Title: Saccharomyces cerevisiae GUP1 Membrane-bound O-acyltransferase GUP1

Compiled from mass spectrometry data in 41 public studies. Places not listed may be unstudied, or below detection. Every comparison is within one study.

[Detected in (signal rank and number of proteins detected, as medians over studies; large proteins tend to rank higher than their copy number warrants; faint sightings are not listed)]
* meiotic cells	#1400 of 2600 (1 study)
* cultured cells	#2000 of 3700 (33 studies, middle half 1500 to 2300)

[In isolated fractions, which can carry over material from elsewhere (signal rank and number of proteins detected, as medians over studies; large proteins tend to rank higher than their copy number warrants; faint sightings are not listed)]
* cultured cells, ER membranes, Elo3 immunoisolation	#210 of 2100 (1 study)
* cultured cells, ER membranes, Rtn1 immunoisolation	#200 of 1600 (1 study)
* cultured cells, carbonate-washed membranes	#580 of 2900 (1 study)
* cultured cells, vacuolar membrane	#570 of 2600 (1 study)
* cultured cells, insoluble fraction	#880 of 3300 (1 study)

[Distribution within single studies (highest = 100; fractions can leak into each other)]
* fractions of cultured cells: ER membranes, Rtn1 immunoisolation 100, carbonate-washed membranes 20, crude membranes 9, whole 3

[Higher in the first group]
* Saccharomyces cerevisiae BY4741 cells | 2 h glycerol at 37°C vs glucose, wild type | 1.7-fold (n=4)
* Saccharomyces cerevisiae cells | ethanol vs glucose as carbon source, wild type | 1.9-fold (n=4)

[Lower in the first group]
* Saccharomyces cerevisiae cultures (total lysate) | 37 °C for 30 min vs 25 °C | 3.4-fold (n=3)
* Saccharomyces cerevisiae chemostat cultures at dilution rate 0.2 per hour | nitrogen limitation (C/N 50) vs carbon limitation | 1.3-fold (n=2)
* chromatin fraction of alpha-factor G1-arrested Saccharomyces cerevisiae cells | Zeocin vs untreated, in wild-type cells | 1.6-fold (n=3)
* clarified lysate of Saccharomyces cerevisiae BY4742 cells from log-phase culture | desiccated and rehydrated soluble fraction vs total lysate | quantified only in total lysate (n=3)

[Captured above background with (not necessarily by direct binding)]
* anti-ALFA pull-downs from Saccharomyces cerevisiae cells | ALFA-tagged Lcb1 pull-down vs untagged control pull-down | 2.6-fold (n=3)
* pull-downs from Saccharomyces cerevisiae cell lysates | microcystin-LR beads (rapamycin-treated cells) vs empty beads | 4-fold (n=3)
* pull-downs from Saccharomyces cerevisiae cell lysates | microcystin-LR beads (exponentially growing cells) vs empty beads | 3.8-fold (n=3)

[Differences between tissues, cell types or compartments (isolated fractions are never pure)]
* Saccharomyces cerevisiae cells expressing Elo3 bait grown in SCD complete medium | Elo3-isolated ER membranes vs whole cell lysate | 22-fold higher (n=3)
* Saccharomyces cerevisiae cells expressing Rtn1 bait grown in SCD complete medium | Rtn1-isolated ER membranes vs whole cell lysate | 17-fold higher (n=3)

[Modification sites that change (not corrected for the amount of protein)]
* S245 phosphorylation (P53154): Saccharomyces cerevisiae wild-type cells grown in synthetic dextrose complete medium | nitrogen starvation vs exponential growth, wild type | 1.6-fold lower (n=6)
* S8 phosphorylation (P53154): Saccharomyces cerevisiae wild-type cells grown in synthetic dextrose complete medium | nitrogen starvation vs exponential growth, wild type | 1.7-fold higher (n=6)